Title: Rho-related GTP-binding protein RhoA-B (rhoab) in Danio rerio

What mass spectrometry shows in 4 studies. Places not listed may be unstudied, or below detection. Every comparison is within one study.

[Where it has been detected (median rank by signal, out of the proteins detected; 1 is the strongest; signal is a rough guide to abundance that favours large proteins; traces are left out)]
sperm; #540 of 4700 (1 study)
retina; #560 of 1300 (1 study)
PAC2 cells; #3600 of 6400 (1 study)

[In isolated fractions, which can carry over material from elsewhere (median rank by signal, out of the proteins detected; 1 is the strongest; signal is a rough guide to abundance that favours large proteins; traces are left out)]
lens, nucleus; #310 of 1500 (1 study)

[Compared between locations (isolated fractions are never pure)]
lens nucleus vs lens cortex, in lens of adult wild-type AB zebrafish: 2.2× higher (n=3)